## Rattus norvegicus Plxdc2 (Plexin domain containing 2)

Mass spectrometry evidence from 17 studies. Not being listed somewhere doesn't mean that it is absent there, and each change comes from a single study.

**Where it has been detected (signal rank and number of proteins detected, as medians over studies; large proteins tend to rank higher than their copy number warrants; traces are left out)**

* lung; no. 1200 of 7600 (2 studies, 1100 to 1400)
* cerebrospinal fluid; no. 460 of 730 (2 studies, 330 to 600)
* Sertoli cells; no. 1200 of 4400 (1 study)
* trigeminal ganglion; no. 1700 of 4800 (1 study)
* glomerulus; no. 2300 of 6200 (1 study)
* bone marrow mesenchymal stromal cells; no. 2500 of 7300 (1 study)
* cochlea; no. 1400 of 2000 (1 study)
* cardiomyocyte-neuron co-culture; no. 1500 of 2500 (1 study)
* thymus; no. 2100 of 3800 (1 study)
* hippocampus; no. 3600 of 8000 (3 studies, 3600 to 5300)
* kidney tubules; no. 3400 of 5900 (1 study)
* kidney; no. 4200 of 7300 (3 studies, 3400 to 4900)
* neurointermediate lobe of pituitary; no. 4500 of 7800 (1 study)

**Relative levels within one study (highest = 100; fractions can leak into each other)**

* lung 100, kidney 25, testis 3

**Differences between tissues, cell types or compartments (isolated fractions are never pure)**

* Rattus norvegicus; tubules vs glomeruli, after ex vivo perifusion: 3.1× lower (n=3)
* Rattus norvegicus; lung vs kidney: 3.7× higher (n=4)